Mus musculus Family with sequence similarity 184, member A (Fam184a)

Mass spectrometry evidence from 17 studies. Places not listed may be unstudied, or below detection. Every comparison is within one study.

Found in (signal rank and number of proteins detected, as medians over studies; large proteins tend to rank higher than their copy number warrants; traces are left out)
• preMegE bone marrow progenitors; rank 110 of 4200 (1 study)
• calvaria; rank 670 of 4600 (1 study)
• J774A.1 cells (Mus musculus with Mycobacterium smegmatis); rank 230 of 430 (1 study)
• forearm bone; rank 920 of 6400 (1 study)
• J774A.1 cells; rank 280 of 430 (1 study)
• femur; rank 1300 of 6200 (1 study)
• cerebral cortex; rank 3800 of 8600 (1 study)
• brain; rank 3700 of 7000 (6 studies, 1600 to 4600)
• thalamus; rank 4400 of 8800 (1 study)
• hippocampus; rank 4200 of 7700 (3 studies, 3800 to 5300)
• liver; rank 4400 of 8000 (2 studies, 3500 to 5300)
• striatum; rank 4900 of 7800 (1 study)
• kidney; rank 5800 of 11000 (1 study)
• glomeruli; rank 6700 of 9700 (1 study)

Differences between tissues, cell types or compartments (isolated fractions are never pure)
• kidney vs brain [Mus musculus]: 1.8-fold lower (n=2)
• liver vs brain [Mus musculus]: 1.4-fold lower (n=2)

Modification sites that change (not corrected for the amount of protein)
• S29 phosphorylation (F6RSY8): pilocarpine-induced status epilepticus vs mock treatment, both 24 h after, diazepam given to both [hippocampus of adult male C57BL/6N mice]: 1.3-fold lower (n=4)